Homo sapiens RUSC1 (AP-4 complex accessory subunit RUSC1) [Q9BVN2]

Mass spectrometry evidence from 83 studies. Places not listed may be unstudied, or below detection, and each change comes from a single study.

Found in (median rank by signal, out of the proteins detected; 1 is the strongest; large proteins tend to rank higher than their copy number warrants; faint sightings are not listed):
SUM159PT cells  #3300 of 6400 (1 study)
BT-549 cells  #3700 of 7500 (1 study)
U-87 MG cells  #3800 of 7400 (1 study)
HCT116 cells  #4200 of 8700 (3 studies, 3500 to 5000)
prostate cancer cells  #4500 of 9600 (1 study)
Flp-In T-REx 293 cells  #4200 of 8300 (1 study)
22Rv1 cells  #3300 of 4900 (3 studies, 1800 to 5000)
MFM223 and MDA-MB-231 cells  #3900 of 6900 (1 study)
MIA PaCa-2 cells  #4400 of 8600 (1 study)
1321N1 cells  #5100 of 11000 (1 study)
VL-17A cells  #3800 of 6100 (1 study)
HEK293 cells  #4500 of 8200 (7 studies, 2500 to 6200)
MCF-7 cells  #4400 of 7400 (7 studies, 2800 to 5800)
induced neurons  #4800 of 8700 (2 studies, 3800 to 5800)
induced pluripotent stem cells  #4600 of 7900 (2 studies, 4300 to 5000)
NCI-H929 cells  #4800 of 8500 (1 study)
A549 cells  #4700 of 8100 (3 studies, 4100 to 5700)
HEK293T cells  #4900 of 8500 (4 studies, 3900 to 5900)
HaCaT cells  #5000 of 9000 (2 studies, 3900 to 6100)
PC-3 cells  #4600 of 7500 (4 studies, 3600 to 5400)
H1299 cells  #4800 of 7500 (2 studies, 4500 to 5200)
Huh7 cells  #5300 of 9100 (2 studies, 4400 to 6300)
Merkel cell carcinoma xenograft tumor (Homo sapiens with Mus musculus)  #5800 of 11000 (1 study)
NB1 cells  #5100 of 8300 (2 studies, 4200 to 6000)
MDA-MB-468 cells  #5800 of 11000 (1 study)
MCF7 and T47D cells  #4800 of 7400 (1 study)
lung  #5300 of 8800 (1 study)
LS180 cells  #6000 of 11000 (1 study)
SaOS-2 cells  #4800 of 7000 (1 study)
H441 cells  #5100 of 7600 (1 study)
GAMG cells  #5100 of 7400 (1 study)
PANC-1 cells  #5500 of 8400 (3 studies, 2900 to 5700)
SH-SY5Y cells  #5600 of 8400 (1 study)
HEK293 Flp-In cells  #5600 of 8400 (1 study)
LP-1 cells  #5600 of 8100 (1 study)
head and neck squamous cell carcinoma tumor  #6000 of 9200 (1 study)
MDA-MB-231 cells  #6200 of 9500 (2 studies, 6100 to 6200)
JJN-3 cells  #5900 of 8400 (1 study)
U2OS cells  #6000 of 8700 (1 study)
MAST109 cells  #6100 of 8700 (1 study)
T-REx-293 cells  #6200 of 8900 (1 study)

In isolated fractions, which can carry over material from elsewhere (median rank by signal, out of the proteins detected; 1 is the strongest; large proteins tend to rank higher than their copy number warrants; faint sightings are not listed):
HEK293 cells, polysome fractions 9-10  #540 of 2900 (1 study)

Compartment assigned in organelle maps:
nucleus  U2OS cells, NCI-H1975 cells
Golgi apparatus, including endosome and lysosome  HCC827 cells, MCF7 cells

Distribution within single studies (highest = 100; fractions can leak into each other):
LCC2 cells 100, HCC1954 cells 79, SK-BR-3 cells 71, MCF7 cells 68, down to HCC1187 cells 43
HCC1143 cells 100, T47D cells 74, SUM149PT cells 62, MDA-MB-157 cells 55, down to BT-20 cells 43
MDA-MB-231 cells mitochondria 100, MCF-12F cells mitochondria 45, T47D cells mitochondria 8

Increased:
22Rv1 prostate cancer cells vs benign RWPE-1 cells, both in MEM, in human 22Rv1 prostate cancer cells vs human RWPE-1 benign prostate epithelial cells: quantified only in 22Rv1 (n=3)
ATP5MG-tFT expression vs no fusion protein, in human HEK293 Flp-In T-REx cells: quantified only in ATP5MG-tFT (n=4)
Ngn2-induced neurons (18 days) vs hiPSCs, in human hiPSC-derived Ngn2-induced neurons vs human hiPSCs: quantified only in iN neurons (n=2)
day 21 of neuronal differentiation vs undifferentiated iPSCs, in human KOLF2.1J iPSCs differentiated into neurons in culture: 1.5× (n=5)
day 5 vs day 3 of doxycycline-induced NGN3 differentiation, in human NGN3-inducible iPSC-derived neurons (NGN3m line) differentiated in culture: quantified only in Day 5 (n=3)
day 4 of differentiation vs day 0 iPSCs, in human Ff-I01 iPSCs differentiated into hepatocyte-like cells in 2D culture: 1.8× (n=2)
day 11 of differentiation vs day 0 iPSCs, in human Ff-I01 iPSCs differentiated into hepatocyte-like cells in 2D culture: 1.5× (n=3)
day 21 of differentiation vs day 0 iPSCs, in human Ff-I01 iPSCs differentiated into hepatocyte-like cells in 2D culture: 2.4× (n=3)
10 nM R1881 vs ethanol vehicle, in human LNCaP cells grown in charcoal-stripped serum medium: 1.6× (n=3)
5 uM brequinar (7 days) vs DMSO, in human PaTu-8902 pancreatic cancer cells: 1.4× (n=3)
5 uM brequinar (24 h) vs DMSO, in human PaTu-8988T pancreatic cancer cells: 1.3× (n=3)
PC3 prostate cancer cells vs benign RWPE-1 cells, both in MEM, in human PC3 prostate cancer cells vs human RWPE-1 benign prostate epithelial cells: quantified only in PC3 (n=3)
FT671 vs DMSO, undifferentiated, in human SH-SY5Y neuroblastoma cells: quantified only in Undiff FT671 (n=3)
differentiation for 10 days vs undifferentiated, wild type, in human SH-SY5Y neuroblastoma cells: 1.8× (n=3)
MVA infection (12 h) vs mock-infected (12 h), in PMA-differentiated human THP-1 macrophages: 1.8× (n=2)
MVA infection with cytosine arabinoside (12 h) vs mock-infected (12 h), in PMA-differentiated human THP-1 macrophages: 1.7× (n=2)
temozolomide for 3 days vs untreated, in human U251 glioblastoma cells under continuous temozolomide treatment: 1.5× (n=5)
temozolomide for 6 days vs untreated, in human U251 glioblastoma cells under continuous temozolomide treatment: 1.6× (n=5)

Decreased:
PeS-9 (4 µM, 4 h) vs DMSO vehicle, in human 22Rv1 prostate cancer cells: 1.5× (n=3)
Torin plus ATR inhibitor vs Torin alone, in cultured human cells (FamC set): 1.6× (n=4)
indisulam (24 h) vs DMSO, in human HCT116 cells: 1.6× (n=6)
DMAG-17 (3 days) vs untreated, in proliferative early-passage human IMR90 lung fibroblasts: 1.6× (n=3)
serum starvation (0.01% FBS, 1 day) vs complete medium, in proliferative early-passage human IMR90 lung fibroblasts: 2.7× (n=3)
day 14 of neuronal differentiation vs undifferentiated iPSCs, in human KOLF2.1J iPSCs differentiated into neurons in culture: 2.2× (n=5)
H1N1 (MOI 5, 48 h) vs mock infection, in human iPSC-derived (KOLF2.1J) neurons differentiated for 21 days: quantified only in mock 48 h (n=3)
long-term estrogen-deprived (LTED) vs parental, both serum-starved and unstimulated, in human MCF7 breast cancer cells: 1.6× (n=3)
E14 (1 µM, 18 h) vs DMSO, in human MM.1S multiple myeloma cells: 1.6× (n=4)
MPP8 knockout vs non-targeting control, in human SK-N-BE2 neuroblastoma cells expressing Cas9: quantified only in NTC control (n=3)

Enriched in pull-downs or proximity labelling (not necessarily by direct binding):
EGFP-MAST1 truncation mast168 pull-down vs EGFP alone, in GFP-Trap pull-downs from human HEK293 cells overexpressing EGFP-tagged constructs: 9.2× (n=3)

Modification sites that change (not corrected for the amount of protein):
S432 phosphorylation (Q9BVN2): 10% serum (10 min) vs untreated, in human cardiac myocytes (HCM) in culture: 2.6× lower (n=4)
S720 phosphorylation (Q9BVN2): vvDD-IL2 vaccinia virus infection vs mock, in human PANC-1 pancreatic carcinoma cells: 1.5× higher (n=4)
S831 phosphorylation (Q9BVN2): RICTOR shRNA vs scrambled shRNA, both after ionizing irradiation, in human ACHN kidney cancer cells with RICTOR shRNA vs human ACHN kidney cancer cells with scrambled shRNA: 2.8× higher (n=4)